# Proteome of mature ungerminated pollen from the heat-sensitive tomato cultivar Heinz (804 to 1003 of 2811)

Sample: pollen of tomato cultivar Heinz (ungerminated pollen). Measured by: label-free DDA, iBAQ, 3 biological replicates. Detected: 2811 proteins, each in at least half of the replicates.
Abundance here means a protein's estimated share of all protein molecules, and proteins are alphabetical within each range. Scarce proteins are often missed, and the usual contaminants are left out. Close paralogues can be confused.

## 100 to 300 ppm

| id | name | organism |
| --- | --- | --- |
| A0A2G2Y5B9 | Solyc11g010290.2.1 Dicarboxylate transporter 2.1, chloroplastic (AHRD V3.3 *** A0A2G2Y5B9_CAPAN) | Capsicum annuum |
| A0A2G3BH80 | Solyc10g079880.2.1 Eukaryotic translation initiation factor 3 subunit E (AHRD V3.3 *** A0A2G3BH80_CAPCH) |  |
| A0A2G3BSS2 | Solyc08g068340.3.1 Eukaryotic translation initiation factor 3 subunit L (AHRD V3.3 *** A0A2G3BSS2_CAPCH) |  |
| A0A2G3CC56 | Solyc06g083800.4.1 CRIB domain-containing protein RIC6 (AHRD V3.3 *** A0A2G3CC56_CAPCH) |  |
| A0A2G3CCB5 | Solyc06g083190.4.1 Peptidylprolyl isomerase (AHRD V3.3 *** A0A2G3CCB5_CAPCH) |  |
| A0A2G3DD77 | Solyc07g008720.4.1 Nascent polypeptide-associated complex subunit beta (AHRD V3.3 *** A0A2G3DD77_CAPCH) |  |
| A0A2H5RZM1 | Solyc12g098150.2.1 Voltage-dependent potassium channel, beta subunit (AHRD V3.3 *** A0A2H5RZM1_RHIID) | Rhizophagus irregularis |
| A0A2I4FW46 | Solyc07g047970.5.1 SEC12-like protein 2 (AHRD V3.11 *** tr |  |
| A0A2I4HJZ8 | Solyc06g073360.3.1 succinate dehydrogenase subunit 7B, mitochondrial (AHRD V3.3 *** A0A2I4HJZ8_9ROSI) | Juglans regia |
| A0A2U1MP59 | Solyc10g080680.3.1 Adenylyl-sulfate kinase (AHRD V3.3 *** A0A2U1MP59_ARTAN),Pfam:PF01583 | Artemisia annua |
| A0A2U1PWK4 | Solyc10g079910.2.1 Nucleotide-sugar transporter family protein (AHRD V3.3 *** A0A2U1PWK4_ARTAN) | Artemisia annua |
| AK-HSDH | Solyc11g040390.2.1 Aspartokinase-homoserine dehydrogenase (AHRD V3.3 *** O65027_SOYBN) | Glycine max |
| APY1 | Solyc12g096560.2.1 Apyrase-like protein (AHRD V3.3 *** A0MWC2_TOBAC) | Nicotiana tabacum |
| At3g07030 | Solyc09g091590.3.1 Alba DNA/RNA-binding protein (AHRD V3.3 *-* A0A1I9LSC0_ARATH) | Arabidopsis thaliana |
| At3g25150 | Solyc06g083300.4.1 Nuclear transport factor 2 (NTF2) family protein with RNA binding (RRM-RBD-RNP motifs) domain-containing protein (AHRD V3.3 *** F4J8X6_ARATH) | Arabidopsis thaliana |
| At5g07490 | Solyc05g052080.1.1 Transmembrane protein (AHRD V3.3 *-* Q1PDZ2_ARATH) | Arabidopsis thaliana |
| B6T916 | Solyc10g084640.1.1 N-acetyltransferase (AHRD V3.3 *** B6T916_MAIZE) | Zea mays |
| BVC80_1499g18 | Solyc06g066100.3.1 DNA/RNA-binding protein Alba-like (AHRD V3.3 *** A0A200QVB2_9MAGN) | Macleaya cordata |
| BVC80_1707g41 | Solyc06g069080.3.1 Tetratricopeptide repeat (AHRD V3.3 *** A0A200Q6C1_9MAGN) | Macleaya cordata |
| BVC80_901g38 | Solyc08g062190.3.1 Carbon-nitrogen hydrolase (AHRD V3.3 *** A0A200QEN6_9MAGN) | Macleaya cordata |
| BVC80_9031g24 | Solyc09g098280.3.1 Eukaryotic translation initiation factor 3 subunit H (AHRD V3.3 *** A0A200R8Q3_9MAGN) | Macleaya cordata |
| CEY00_Acc11334 | Solyc06g073280.3.1 LL-diaminopimelate aminotransferase (AHRD V3.3 *** A0A2R6R247_ACTCH) | Actinidia chinensis |
| CHLRE_07g329700v5 | Solyc06g083620.3.1 26S proteasome regulatory subunit (AHRD V3.3 *** A8IHB3_CHLRE) | Chlamydomonas reinhardtii |
| CQW23_08633 | Solyc04g009310.5.1 ATP-dependent Clp protease proteolytic subunit (AHRD V3.11 *** tr | Capsicum baccatum |
| CQW23_11962 | Solyc03g114500.4.1 Enolase (AHRD V3.3 *** A0A2G2WR88_CAPBA) | Capsicum baccatum |
| CQW23_13236 | Solyc05g053830.3.1 Protein transport protein SEC23 (AHRD V3.3 *** A0A2G2WUU4_CAPBA) | Capsicum baccatum |
| CQW23_24947 | Solyc10g079500.2.1 Inosine-5-monophosphate dehydrogenase (AHRD V3.3 *** A0A2G2VW93_CAPBA) | Capsicum baccatum |
| CTI12_AA092800 | Solyc06g066730.3.1 Coatomer subunit beta (AHRD V3.3 *** A0A2U1PZP9_ARTAN) | Artemisia annua |
| CTI12_AA264270 | Solyc06g008530.4.1 Myosin family protein (AHRD V3.11 *** tr | Artemisia annua |
| CTI12_AA267930 | Solyc06g084210.3.1 Sec24-like transport protein (AHRD V3.3 *** A0A2U1NGT5_ARTAN) | Artemisia annua |
| CTI12_AA312380 | Solyc01g103130.2.1 Dynamin (AHRD V3.3 *** A0A2U1N3P9_ARTAN) | Artemisia annua |
| CTI12_AA401910 | Solyc09g090700.1.1 Succinate semialdehyde dehydrogenase (AHRD V3.3 *** A0A2U1MA81_ARTAN) | Artemisia annua |
| DM860_005132 | Solyc03g058960.1.1 Inositol hexakisphosphate and diphosphoinositol-pentakisphosphate kinase (AHRD V3.3 *-* A0A328DS98_9ASTE) | Cuscuta australis |
| E5GC29 | Solyc10g007950.4.1 Trehalose-6-phosphate synthase (AHRD V3.3 *** E5GC29_CUCME) | Cucumis melo |
| K4BY56 | Solyc05g013350.5.1 Peroxidase (AHRD V3.11 *** tr |  |
| KFL_000100490 | Solyc07g006640.3.1 ADP-ribosylation factor (AHRD V3.3 *** A0A1Y1HIH3_KLENI) | Klebsormidium nitens |
| KFL_000580100 | Solyc08g029160.1.1 Membrane steroid binding protein (AHRD V3.3 *** A0A1Y1HVR8_KLENI) | Klebsormidium nitens |
| KFL_003760040 | Solyc11g043120.2.1 Phosphatidylinositol 4-kinase (AHRD V3.3 *-* A0A1Y1IFC8_KLENI) | Klebsormidium nitens |
| L195_g001666 | Solyc07g043560.4.1 Heat shock protein 70 kDa (AHRD V3.3 *** A0A2K3NQB8_TRIPR) | Trifolium pratense |
| LOC108997133 | Solyc04g049180.3.1 rhomboid-like protein 19 (AHRD V3.3 *** A0A2I4FB13_9ROSI) | Juglans regia |
| LOC108997259 | Solyc04g047720.4.1 ER membrane protein complex subunit 10 (AHRD V3.3 *** A0A2I4FBG3_9ROSI) | Juglans regia |
| LOC109014390 | Solyc05g012080.3.1 cytochrome b5 (AHRD V3.3 *** A0A2I4H8C1_9ROSI) | Juglans regia |
| MA16_Dca021626 | Solyc03g095360.3.1 Quinone oxidoreductase-like protein (AHRD V3.3 *** A0A2I0WF16_9ASPA) | Dendrobium catenatum |
| PPC4 | Solyc04g006970.4.1 Phosphoenolpyruvate carboxylase (AHRD V3.3 *** A6YM33_RICCO) | Ricinus communis |
| sir | Solyc11g065620.2.1 Sulfite reductase (AHRD V3.3 *** H6WYS2_SOLLC) | Solanum lycopersicum |
| SlArf | Solyc04g072860.4.1 Beta-D-xylosidase (AHRD V3.11 *** tr | Solanum lycopersicum |
| Solyc01g102830.3.1NADHdehydrogenase[ubiq | Solyc01g102830.3.1 NADH dehydrogenase [ubiquinone].1 |  |
| Solyc03g006860.3.1fructokinase | Solyc03g006860.3.1 fructokinase |  |
| Solyc05g006590.3.1proteinphosphatase2Aca | Solyc05g006590.3.1 protein phosphatase 2A catalytic subunit 1 |  |
| Solyc05g015497.1.1Glucuronoxylan4-O-meth | Solyc05g015497.1.1 Glucuronoxylan 4-O-methyltransferase.1 |  |
| Solyc08g048250.4.1Peroxisomal(S)-2-hydro | Solyc08g048250.4.1 Peroxisomal (S)-2-hydroxy-acid oxidase GL.1 |  |
| Solyc08g062660.3.1Ranbindingprotein-1 | Solyc08g062660.3.1 Ran binding protein-1 |  |
| Solyc10g007350.4.1Multiproteinbridgingfa | Solyc10g007350.4.1 Multiprotein bridging factor.1 |  |
| Solyc11g007940.2.1ProteinBT.1 | Solyc11g007940.2.1 Protein BT.1 |  |
| Solyc12g010400.2.1hypotheticalprotein(AH | Solyc12g010400.2.1 hypothetical protein (AHRD V3.3 *-* AT2G46490.1) |  |
| Solyc12g040680.2.1mitogen-activatedprote | Solyc12g040680.2.1 mitogen-activated protein kinase 16 |  |
| T459_02159 | Solyc01g058390.3.1 Galactokinase (AHRD V3.3 *** A0A2G3AJ57_CAPAN) | Capsicum annuum |
| T459_05898 | Solyc02g080820.3.1 Peroxisomal membrane protein PMP22 (AHRD V3.3 *** A0A1U8FN47_CAPAN) | Capsicum annuum |
| T459_10051 | Solyc03g111180.3.1 Aspartyl aminopeptidase (AHRD V3.3 *** A0A1U8FXA5_CAPAN) | Capsicum annuum |
| T459_17279 | Solyc06g063140.4.1 26S protease regulatory subunit 7 (AHRD V3.3 *** A0A1U8FAJ3_CAPAN) | Capsicum annuum |
| T459_20221 | Solyc07g053650.4.1 26S proteasome non-ATPase regulatory subunit 2 homolog (AHRD V3.3 *** A0A2G2Z400_CAPAN) | Capsicum annuum |
| T459_29444 | Solyc11g008280.3.1 Carboxypeptidase (AHRD V3.3 *** A0A1U8EV97_CAPAN) | Capsicum annuum |
| T459_32411 | Solyc01g103930.3.1 Transmembrane 9 superfamily member (AHRD V3.3 *** A0A2G2Y1V0_CAPAN) | Capsicum annuum |
| T459_34641 | Solyc07g055080.3.1 Proteasome subunit alpha type (AHRD V3.3 *** A0A1U8HBV3_CAPAN) | Capsicum annuum |
| TanjilG_23977 | Solyc09g057650.3.1 40S ribosomal protein S8 (AHRD V3.3 *** A0A1J7GEB5_LUPAN) | Lupinus angustifolius |
| VTI12a | Solyc03g115760.3.1 Vesicle transport v-SNARE protein (AHRD V3.3 *** A0A0K0XR76_TOBAC) | Nicotiana tabacum |

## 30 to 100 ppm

| gene or accession | protein name | organism |
| --- | --- | --- |
| A0A0K9R5X9 | Solyc07g017860.3.1 Acetyl-coenzyme A synthetase (AHRD V3.3 *** A0A0K9R5X9_SPIOL) |  |
| A0A1U8E6Y3 | Solyc01g108020.3.1 Thioredoxin M3, chloroplastic (AHRD V3.3 *** A0A1U8E6Y3_CAPAN) | Capsicum annuum |
| A0A1U8EBI0 | Solyc01g090693.1.1 3-hydroxyisobutyryl-CoA hydrolase-like protein 1, mitochondrial (AHRD V3.3 *** A0A1U8EBI0_CAPAN) | Capsicum annuum |
| A0A1U8GK73 | Solyc11g013870.2.1 GDSL esterase/lipase At4g16230-like (AHRD V3.3 *** A0A1U8GK73_CAPAN) |  |
| A0A1U8GN15 | Solyc11g011440.1.1 aspartic proteinase PCS1-like (AHRD V3.3 *** A0A1U8GN15_CAPAN) |  |
| A0A1U8GQ51 | Solyc03g094010.3.1 Glutamate dehydrogenase (AHRD V3.3 *** A0A1U8GQ51_CAPAN) | Capsicum annuum |
| A0A1U8H4Z2 | Solyc06g062840.4.1 Threonine synthase, chloroplastic (AHRD V3.3 *** A0A1U8H4Z2_CAPAN) | Capsicum annuum |
| A0A2G2VN77 | Solyc11g065830.2.1 Dicarboxylate transporter 1, chloroplastic (AHRD V3.3 *** A0A2G2VN77_CAPBA) | Capsicum baccatum |
| A0A2G2YLL8 | Solyc10g086040.2.1 Mitochondrial import inner membrane translocase subunit TIM14 (AHRD V3.3 *** A0A2G2YLL8_CAPAN) | Capsicum annuum |
| A0A2G3AY59 | Solyc06g060850.3.1 Ubiquitin carboxyl-terminal hydrolase (AHRD V3.3 *** A0A2G3AY59_CAPCH) |  |
| A0A2G3AYJ3 | Solyc01g005250.5.1 Aspartate-semialdehyde dehydrogenase (AHRD V3.11 *** tr |  |
| A0A2G3CAN0 | Solyc06g074850.3.1 Carboxypeptidase (AHRD V3.3 *** A0A2G3CAN0_CAPCH) |  |
| A0A2G3CN64 | Solyc04g072043.1.1 Polyadenylate-binding protein (AHRD V3.3 *** A0A2G3CN64_CAPCH) |  |
| A0A2G3CPQ3 | Solyc04g077970.5.1 Adenine phosphoribosyltransferase 3 (AHRD V3.11 *** tr |  |
| A0A2G3CZD1 | Solyc03g117020.4.1 Stromal cell-derived factor 2-like protein (AHRD V3.3 *** A0A2G3CZD1_CAPCH) |  |
| A0A2G3D677 | Solyc02g078400.3.1 Allantoinase (AHRD V3.3 *** A0A2G3D677_CAPCH) |  |
| A0A2I4GM96 | Solyc02g093000.3.1 phosphatidylinositol 3,4,5-trisphosphate 3-phosphatase and protein-tyrosine-phosphatase PTEN2A-like (AHRD V3.3 *** A0A2I4GM96_9ROSI) | Juglans regia |
| At3g07810 | Solyc10g006050.3.1 RNA-binding (RRM/RBD/RNP motifs) family protein (AHRD V3.3 *** F4JFN7_ARATH) | Arabidopsis thaliana |
| At3g13410 | Solyc01g049890.3.1 2-C-methyl-D-erythritol 4-phosphate cytidylyltransferase (AHRD V3.3 *** Q93WB8_ARATH) | Arabidopsis thaliana |
| At3g25030 | Solyc06g007880.1.1 RING/U-box superfamily protein (AHRD V3.3 *-* A0A1I9LSG2_ARATH) | Arabidopsis thaliana |
| At3g56080 | Solyc06g051000.2.1 S-adenosyl-L-methionine-dependent methyltransferases superfamily protein (AHRD V3.3 *** A0A1I9LPV2_ARATH) | Arabidopsis thaliana |
| At3g59350 | Solyc10g078940.2.1 Protein kinase superfamily protein (AHRD V3.3 *** A0A1I9LM53_ARATH) | Arabidopsis thaliana |
| ATPK1 | Solyc06g008330.2.1 Serine/threonine-protein kinase (AHRD V3.3 *** A0A2I0WHR6_9ASPA) | Dendrobium catenatum |
| B6T3H3 | Solyc01g109850.3.1 Diaminopimelate decarboxylase (AHRD V3.3 *** B6T3H3_MAIZE) | Zea mays |
| BVC80_1289g112 | Solyc11g006420.2.1 Pyrimidine 5-nucleotidase (AHRD V3.3 *** A0A200Q9M8_9MAGN) | Macleaya cordata |
| BVC80_1651g56 | Solyc05g054760.5.1 Glutathione S-transferase (AHRD V3.11 *** tr | Macleaya cordata |
| BVC80_1787g143 | Solyc12g056250.2.1 Glutathione S-transferase (AHRD V3.3 *** A0A200QUC6_9MAGN) | Macleaya cordata |
| BVC80_509g22 | Solyc04g071690.4.1 DNA/RNA-binding protein Alba-like (AHRD V3.3 *-* A0A200PTA4_9MAGN) | Macleaya cordata |
| BVC80_8851g20 | Solyc06g069020.5.1 Elongation factor (AHRD V3.11 *** tr | Macleaya cordata |
| BVC80_8911g12 | Solyc01g091290.4.1 Sec1-like protein (AHRD V3.3 *-* A0A200QIG0_9MAGN) | Macleaya cordata |
| BVC80_8969g13 | Solyc08g007220.4.1 Hyaluronan/mRNA-binding protein (AHRD V3.11 *** tr | Macleaya cordata |
| BVC80_9047g35 | Solyc02g092640.4.1 Protein kinase domain (AHRD V3.3 *** A0A200R2Z4_9MAGN) | Macleaya cordata |
| BVC80_9087g85 | Solyc02g078360.4.1 Glutaredoxin (AHRD V3.3 *** A0A200PQV3_9MAGN) | Macleaya cordata |
| CFOL_v3_21996 | Solyc01g057220.3.1 Pectinesterase (AHRD V3.3 *** A0A1Q3CE67_CEPFO) | Cephalotus follicularis |
| CFOL_v3_29945 | Solyc01g103680.3.1 DUF1682 domain-containing protein (AHRD V3.3 *** A0A1Q3D239_CEPFO) | Cephalotus follicularis |
| COQ9 | Solyc07g042150.3.1 Ubiquinone biosynthesis COQ9-like protein (AHRD V3.3 *** F4IE14_ARATH) | Arabidopsis thaliana |
| CQW23_02147 | Solyc01g068380.3.1 Purple acid phosphatase (AHRD V3.3 *** A0A2G2XQL8_CAPBA) | Capsicum baccatum |
| CQW23_12793 | Solyc05g052510.4.1 Clathrin heavy chain (AHRD V3.3 *** A0A2G2WTL3_CAPBA) | Capsicum baccatum |
| CQW23_17580 | Solyc07g055210.3.1 Aspartate aminotransferase (AHRD V3.3 *** A0A2G2WE83_CAPBA) | Capsicum baccatum |
| CQW23_21494 | Solyc09g010460.3.1 Eukaryotic translation initiation factor 3 subunit A (AHRD V3.3 *** A0A2G2VY82_CAPBA) | Capsicum baccatum |
| CTI12_AA097210 | Solyc11g008070.1.1 Hyccin (AHRD V3.3 *** A0A2U1PKY1_ARTAN) | Artemisia annua |
| CTI12_AA235780 | Solyc10g079890.2.1 Calcium-binding EF-hand family protein (AHRD V3.3 *** A0A2U1NS17_ARTAN) | Artemisia annua |
| CTI12_AA581720 | Solyc01g006630.3.1 NAD(P)-binding Rossmann-fold superfamily protein (AHRD V3.3 *** A0A2U1KNW2_ARTAN) | Artemisia annua |
| CYSKP | Solyc08g014340.3.1 Cysteine synthase (AHRD V3.3 *** S6A7M4_NICAT) | Nicotiana attenuata |
| D8L9N9 | Solyc01g094700.5.1 Glycerol-3-phosphate acyltransferase, expressed (AHRD V3.11 *** tr | Triticum aestivum |
| DM860_005912 | Solyc02g068640.3.1 Pyrroline-5-carboxylate reductase (AHRD V3.3 *** A0A328DV79_9ASTE) | Cuscuta australis |
| EIF6 | Solyc02g038803.2.1 Eukaryotic translation initiation factor 6 (AHRD V3.11 *** tr | Capsicum annuum |
| GLOIN_2v1743370 | Solyc01g099890.3.1 Translation machinery-associated protein 20 (AHRD V3.3 *** U9U144_RHIID) | Rhizophagus irregularis |
| GRX2 | Solyc03g112770.3.1 Glutaredoxin (AHRD V3.3 *** I2FJT7_SOLTU) | Solanum lycopersicum |
| KFL_000220220 | Solyc07g006070.1.1 GDP-L-fucose synthase (AHRD V3.3 *** A0A1Y1HPT7_KLENI) | Klebsormidium nitens |
| L195_g008064 | Solyc02g078900.3.1 Alternative NAD(P)H dehydrogenase mitochondrial-like (AHRD V3.3 *** A0A2K3P845_TRIPR) | Trifolium pratense |
| L195_g014890 | Solyc06g005370.3.1 Cofactor-independent phosphoglycerate mutase (AHRD V3.3 *** A0A2K3PS83_TRIPR) | Trifolium pratense |
| L195_g019192 | Solyc11g007120.2.1 NifU-like protein (AHRD V3.3 *** A0A2K3MYY9_TRIPR) | Trifolium pratense |
| L195_g021774 | Solyc04g081810.5.1 Subtilisin-like protease-like protein (AHRD V3.11 *** tr | Trifolium pratense |
| L195_g031109 | Solyc12g017520.2.1 Late embryogenesis abundant protein (AHRD V3.11 *-* tr | Trifolium pratense |
| L195_g042919 | Solyc03g080160.4.1 Nascent polypeptide-associated complex subunit alpha-like protein (AHRD V3.11 *** tr | Trifolium pratense |
| LC_TR11359_c0_g1_i1_g.39964 | Solyc07g008340.4.1 ABC transporter E family member 2 (AHRD V3.3 *** A0A1J3F317_NOCCA) | Noccaea caerulescens |
| LC_TR6631_c0_g1_i1_g.22369 | Solyc02g082220.3.1 Protein transport protein Sec24-like (AHRD V3.3 *** A0A1J3HPV9_NOCCA) | Noccaea caerulescens |
| LOC107799924 | Solyc08g008510.3.1 plant UBX domain-containing protein 10-like (AHRD V3.3 *** A0A1S4APS1_TOBAC) | Nicotiana tabacum |
| LOC108998620 | Solyc03g025780.3.1 O-glucosyltransferase rumi homolog (AHRD V3.3 *** A0A2I4FGK6_9ROSI) | Juglans regia |
| LOC109005038 | Solyc08g014580.4.1 type I inositol polyphosphate 5-phosphatase 12-like (AHRD V3.3 *** A0A2I4G632_9ROSI) | Juglans regia |
| LOC109005328 | Solyc06g065470.4.1 RNA-binding protein 8A-like (AHRD V3.3 *** A0A2I4G780_9ROSI) | Juglans regia |
| M569_02735 | Solyc10g008010.4.1 Proteasome subunit alpha type (AHRD V3.3 *** S8CX89_9LAMI) | Genlisea aurea |
| M569_08931 | Solyc03g078150.3.1 Amino acid transporter family protein (AHRD V3.3 *** S8E0T7_9LAMI) | Genlisea aurea |
| MA16_Dca015697 | Solyc02g068430.4.1 Choline-phosphate cytidylyltransferase (AHRD V3.3 *** A0A2I0V8H3_9ASPA) | Dendrobium catenatum |
| MA16_Dca018541 | Solyc01g102410.3.1 Glutamine--tRNA ligase (AHRD V3.3 *** A0A2I0WQV3_9ASPA) | Dendrobium catenatum |
| MP_TR7866_c0_g1_i1_g.22663 | Solyc06g062750.3.1 5-nucleotidase SurE (AHRD V3.3 *** A0A1J3IMC7_NOCCA) | Noccaea caerulescens |
| O82463 | Solyc11g042930.2.1 SKP1-like protein (AHRD V3.3 *** O82463_NICCL) | Nicotiana clevelandii |
| plc2 | Solyc06g051620.3.1 Phosphoinositide phospholipase C (AHRD V3.3 *** O49951_SOLTU) | Solanum lycopersicum |
| Q6ST25 | Solyc10g084800.2.1 Oxysterol-binding protein (AHRD V3.3 *** Q6ST25_SOLTU) | Solanum lycopersicum |
| rad23 | Solyc02g063130.4.1 RAD23 protein (AHRD V3.3 *** Q9STA6_SOLLC) | Solanum lycopersicum |
| RSOL_381390 | Solyc06g068320.3.1 Proline-tRNA ligase (AHRD V3.3 *** X8JBM9_9HOMO) | Rhizoctonia solani |
| Solyc01g016470.3.160Sacidicribosomalprot | Solyc01g016470.3.1 60S acidic ribosomal protein .1 |  |
| Solyc01g049680.3.1TranscriptionfactorPur | Solyc01g049680.3.1 Transcription factor Pur-alpha.1 |  |
| Solyc01g094930.3.1CAAXprenylprotease.1 | Solyc01g094930.3.1 CAAX prenyl protease.1 |  |
| Solyc01g112150.3.1SE.1 | Solyc01g112150.3.1 SE.1 |  |
| Solyc02g062970.3.1Xaa-Proaminopeptidase2 | Solyc02g062970.3.1 Xaa-Pro aminopeptidase 2 |  |
| Solyc02g080180.1.1Oligosaccharyltransfer | Solyc02g080180.1.1 Oligosaccharyltransferase complex/magnesium transporter family protein (AHRD V3.3 *** AT1G61790.2) |  |
| Solyc03g025910.3.1transmembraneprotein(A | Solyc03g025910.3.1 transmembrane protein (AHRD V3.3 *** AT4G00585.1) |  |
| Solyc03g065340.3.1Alpha-1 | Solyc03g065340.3.1 Alpha-1,4 glucan phosphorylase (AHRD V3.3 *** A0A2G3CMG9_CAPCH) |  |
| Solyc03g096730.3.1pollen-specifickinasep | Solyc03g096730.3.1 pollen-specific kinase partner protein |  |
| Solyc03g097200.3.1carboxypeptidase(AHRDV | Solyc03g097200.3.1 carboxypeptidase (AHRD V3.3 *** AT5G38060.1) |  |
| Solyc03g115490.1.1Complex.1 | Solyc03g115490.1.1 Complex.1 |  |
| Solyc03g118040.3.1calnexin | Solyc03g118040.3.1 calnexin |  |
| Solyc03g120410.3.1Nucleotide-diphospho-s | Solyc03g120410.3.1 Nucleotide-diphospho-sugar transferases superfamily protein (AHRD V3.3 *** AT1G64980.3) |  |
| Solyc04g045620.3.1NADH-ubiquinoneoxidore | Solyc04g045620.3.1 NADH-ubiquinone oxidoreductase (AHRD V3.3 *** AT1G67350.2) |  |
| Solyc04g049070.3.1alphaglucosidaseII | Solyc04g049070.3.1 alpha glucosidase II |  |
| Solyc04g055170.3.1annexinp35 | Solyc04g055170.3.1 annexin p35 |  |
| Solyc04g074480.3.1DAHPsynthase2precursor | Solyc04g074480.3.1 DAHP synthase 2 precursor |  |
| Solyc04g081490.3.1beta-tubulin | Solyc04g081490.3.1 beta-tubulin |  |
| Solyc04g082590.3.1TLR4regulator/MIR-inte | Solyc04g082590.3.1 TLR4 regulator/MIR-interacting MSAP protein (AHRD V3.3 *** AT1G42480.1) |  |
| Solyc04g082670.4.1Dolichyl-diphosphoolig | Solyc04g082670.4.1 Dolichyl-diphosphooligosaccharide--protein glycosyltransferase subunit.1 |  |
| Solyc04g160240.1.1WDrepeatproteinChr1:26 |  |  |
| Solyc05g052070.3.1smallGTP-bindingprotei | Solyc05g052070.3.1 small GTP-binding protein C |  |
| Solyc05g054640.4.12-oxoglutaratedehydrog | Solyc05g054640.4.1 2-oxoglutarate dehydrogenase, .1 |  |
| Solyc06g007180.3.1asparaginesynthetase1 | Solyc06g007180.3.1 asparagine synthetase 1 |  |
| Solyc06g068160.3.1SNF4 | Solyc06g068160.3.1 SNF4 |  |
| Solyc06g069010.3.1LeArc.1 | Solyc06g069010.3.1 LeArc.1 |  |
| Solyc07g007600.3.1vacuolar-typeH+-pyroph | Solyc07g007600.3.1 vacuolar-type H+-pyrophosphatase |  |
| Solyc07g015860.3.1peptidedeformylaseAF27 | Solyc07g015860.3.1 peptide deformylase AF271258 |  |
| Solyc08g080940.3.1glutathioneperoxidasel | Solyc08g080940.3.1 glutathione peroxidase like encoding 1 |  |
| Solyc10g009040.4.1defensin-likeprotein(A | Solyc10g009040.4.1 defensin-like protein (AHRD V3.3 *-* AT4G21720.3) |  |
| Solyc10g078490.2.1ripening-relatedmRNA | Solyc10g078490.2.1 ripening-related mRNA |  |
| Solyc10g080710.2.1asparaginyl-tRNAsynthe | Solyc10g080710.2.1 asparaginyl-tRNA synthetase |  |
| Solyc11g008770.2.1LET.1 | Solyc11g008770.2.1 LET.1 |  |
| Solyc11g069000.2.1T-complexprotein.1 | Solyc11g069000.2.1 T-complex protein.1 |  |
| Solyc11g070050.2.1hypotheticalprotein(AH | Solyc11g070050.2.1 hypothetical protein (AHRD V3.3 *** AT4G32930.1) |  |
| Solyc12g010020.3.1LeucineaminopeptidaseA | Solyc12g010020.3.1 Leucine aminopeptidase A1 |  |
| Solyc12g010150.3.1Cytochromecoxidase%2Cs | Solyc12g010150.3.1 Cytochrome c oxidase%2C subunit Vib family protein (AHRD V3.3 *** AT5G58005.2) |  |
| Solyc12g036790.2.1NADHdehydrogenase[ubiq | Solyc12g036790.2.1 NADH dehydrogenase [ubiquinone].1 |  |
| Solyc12g056420.2.1Lysophospholipidacyltr | Solyc12g056420.2.1 Lysophospholipid acyltransferase.1 |  |
| SYTC | Solyc12g089330.2.1 Calcium-dependent lipid-binding (CaLB domain) family protein (AHRD V3.3 *** A0A1P8BD17_ARATH) | Arabidopsis thaliana |
| T459_04810 | Solyc02g067860.4.1 Glucose-6-phosphate 1-epimerase (AHRD V3.3 *** A0A1U8FRS7_CAPAN) | Capsicum annuum |
| T459_04953 | Solyc02g068530.5.1 UDP-N-acetylglucosamine diphosphorylase 1 (AHRD V3.11 *** tr | Capsicum annuum |
| T459_06948 | Solyc07g042220.2.1 Beta-galactosidase (AHRD V3.3 *** A0A2G3AC89_CAPAN) | Capsicum annuum |
| T459_09613 | Solyc05g043320.3.1 GDSL esterase/lipase (AHRD V3.3 *** A0A2G2ZZW7_CAPAN) | Capsicum annuum |
| T459_10397 | Solyc03g115630.3.1 Carbamoyl-phosphate synthase small chain (AHRD V3.3 *** A0A1U8FVX2_CAPAN) | Capsicum annuum |
| T459_11380 | Solyc03g031810.3.1 Protein translation factor SUI1-like protein (AHRD V3.3 *** A0A1U8GSI8_CAPAN) | Capsicum annuum |
| T459_11508 | Solyc03g032160.3.1 Ubiquitin domain-containing protein DSK2b (AHRD V3.3 *** A0A2G2ZM95_CAPAN) | Capsicum annuum |
| T459_13952 | Solyc04g009410.3.1 Proteasome subunit beta (AHRD V3.3 *** A0A2G2ZG08_CAPAN) | Capsicum annuum |
| T459_16407 | Solyc03g025750.5.1 Actin-depolymerizing factor (AHRD V3.11 *** tr | Capsicum annuum |
| T459_17161 | Solyc06g065570.3.1 N-alpha-acetyltransferase 50 (AHRD V3.3 *** A0A1U8GUI6_CAPAN) | Capsicum annuum |
| T459_18348 | Solyc06g083310.3.1 Hexosyltransferase (AHRD V3.3 *** A0A1U8H237_CAPAN) | Capsicum annuum |
| T459_19249 | Solyc07g008350.3.1 Mitochondrial outer membrane protein porin 4 (AHRD V3.3 *** A0A2G2Z131_CAPAN) | Capsicum annuum |
| T459_20593 | Solyc07g062610.4.1 Protein DJ-1-like protein B (AHRD V3.3 *** A0A2G2Z591_CAPAN) | Capsicum annuum |
| T459_24064 | Solyc12g006290.2.1 Reticulon-like protein (AHRD V3.3 *** A0A2G2YU67_CAPAN) | Capsicum annuum |
| T459_24521 | Solyc12g009990.2.1 Signal recognition particle receptor subunit alpha (AHRD V3.3 *** A0A2G2YVH0_CAPAN) | Capsicum annuum |
| T459_24918 | Solyc10g008640.3.1 Diacylglycerol kinase (AHRD V3.3 *** A0A2G2YJ92_CAPAN) | Capsicum annuum |
| T459_25514 | Solyc10g018920.2.1 Cell number regulator 6 (AHRD V3.3 *** A0A2G2YKY7_CAPAN) | Capsicum annuum |
| T459_27183 | Solyc05g012340.4.1 Erlin-2 (AHRD V3.3 *** A0A2G2YD74_CAPAN) | Capsicum annuum |
| T459_33127 | Solyc01g098900.3.1 Protein YIPF (AHRD V3.3 *** A0A1U8DU83_CAPAN) | Capsicum annuum |
| T459_33330 | Solyc01g098780.3.1 Signal peptidase complex subunit 3 (AHRD V3.3 *** A0A2G2XZA0_CAPAN) | Capsicum annuum |
| TCM_004834 | Solyc06g009530.3.1 Carbohydrate-binding-like fold (AHRD V3.3 *** A0A061DSB9_THECC) | Theobroma cacao |
| THD1 | Solyc02g071890.3.1 Histidinol dehydrogenase (AHRD V3.3 *** O48933_NOCGO) | Noccaea goesingensis |